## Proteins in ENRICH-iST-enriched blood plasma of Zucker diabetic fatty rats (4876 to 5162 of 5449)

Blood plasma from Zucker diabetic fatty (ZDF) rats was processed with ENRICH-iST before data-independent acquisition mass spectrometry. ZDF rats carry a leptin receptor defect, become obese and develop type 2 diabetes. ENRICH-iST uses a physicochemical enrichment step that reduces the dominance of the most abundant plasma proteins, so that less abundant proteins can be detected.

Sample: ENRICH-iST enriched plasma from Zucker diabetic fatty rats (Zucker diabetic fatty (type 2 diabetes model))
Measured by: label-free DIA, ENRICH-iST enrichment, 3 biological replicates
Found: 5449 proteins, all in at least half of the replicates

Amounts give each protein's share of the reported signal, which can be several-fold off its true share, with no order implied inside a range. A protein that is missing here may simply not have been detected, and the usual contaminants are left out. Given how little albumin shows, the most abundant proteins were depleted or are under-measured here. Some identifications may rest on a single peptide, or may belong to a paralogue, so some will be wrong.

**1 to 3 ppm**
AABR07060980.1
Aars2
Abcb8
Abcg3l2
Abhd5
Adgrl3
Adgrl4
Akap1
Akr1e2
Alg11
Alg9
Ambn
Amph
Anapc16
Angptl2
Ankrd49
Ap1s2
Ap5z1
Api5
Arhgap30
Arih2
Arl10
Arl5a
Arsl
Asah2
Atf6
Atp11c
Atp2b3
Atxn1l
Axin1
B3gnt5
Basp1
Bloc1s3
Bloc1s5
Borcs6
Btbd9
Ca3
Cbr4
Cdk19
Ces1f
Chchd4
Chdh
Chic2
Chmp4c
Chst15
Chst3
Chsy3
Chuk
Cnbp
Cnot7
Cntrob
Coch
Col4a2
Commd1
Cops7b
Cox7a1
Creg1
Crtc1
Cryzl1
Ctrb1
Ctsk
Cul4a
Cxcl5
Cybb
Cyp2t1
Dcaf11
Dcn
Dcun1d3
Ddc
Deptor
Dffa
Dgcr2
Dhx30
Dmac2
Dnajc6
Dock10
Dpcd
Dph2
Dtd1
Edn2
Ehd2
ENSRNOG00000063412
ENSRNOG00000063707
ENSRNOG00000066636
ENSRNOG00000066812
ENSRNOG00000068856
ENSRNOG00000070725
Ephb6
Erg28
Exosc4
Exosc5
Fam78a
Fars2
Fbp1
Fgr
Fhip2b
Fmnl1
Frmd8
Fscn1
Galc
Gan
Gdf2
Gdpgp1
Gimap8
Glce
Gmpr2
Gna12
Gramd1a
Gskip
Gsta1
Gsto1
Guca2a
Heph
Herc1
Herc2
Hgf
Il4r
Il6r
Ip6k1
Islr
Itih5
Jarid2
Kdsr
Lama3
Lcn12
Ldah
Leng9
Lnx2
Lrrk1
Ly75
Lyrm1
Lyrm2
Maco1
Mafg
Magi3
Map2k7
Map3k2
Mapk9
Matn3
Mcpt10
Mcpt8
Mertk
Mettl18
Mgat4b
Mif4gd
Miga2
Mipep
Mon1a
Mpv17
Mrpl1
Mrpl27
Mrpl28
Mrpl4
Mrpl46
Mrps35
Msmb
Mul1
Naa20
Nae1
Nat2
Nav2
Nfkb1
Nipa1
Nle1
Nmt2
Notch1
Nup214
Nup62cl
Oxa1l
P33monox
Pabpn1
Papss2
Parp10
Pex1
Pex19
Pex3
Pgap1
Phyh
Phykpl
Pik3r6
Pip5k1b
Plb1
Plin1
Plp2
Poln
Ppat
Ppcs
Ppp1r16b
Ppp2r5d
Prg2
Prkar2a
Prl
Prodh
Prrc2b
Psmb3
Psme4
Psmg3
Ptcd3
UPF0415 protein C7orf25 homolog (Q5M888)
Rab22a
Rab3a
Rabl2
Ralgapa2
Ralgapb
Rasa2
Rbm17
Reg4
RGD1309104
Rhbdl3
Rilp
Rnaseh2c
Rnf123
Rnft1
Rpl10
Rps24
Rubcn
Scaf4
Scap
Sec22a
Sema4a
Sepsecs
Sf1
Sgsh
Sidt2
Slc10a7
Slc2a6
Smc4
Smg6
Snrpf
Spg7
Spink5
Sqle
Srp14
Srsf4
St8sia3
Stau1
Stc1
Stc2
Sult1b1
Svip
Syngr2
Tarbp1
Tars3
Tatdn3
Tbk1
Tcf25
Thbs2
Tlcd3a
Tm9sf1
Tmed3
Tmem11
Tmem132a
Tmem175
Tmlhe
Tmod4
Tnk2
Tpst1
Tra2b
Traf7
Trim27
Trim59
Trim65
Trip10
Tsc22d2
Ttc36
Ubac2
Ubald1
Ube2e2
Ube2q2
Ubl7
Uck2
Uckl1
Uevld
Unc119b
Upb1
Uprt
Uqcc2
Usp32
Uvrag
Vps26c
Wdr20
Wdr53
Wdr59
Yap1
Zfand6
Zfyve21
Zswim8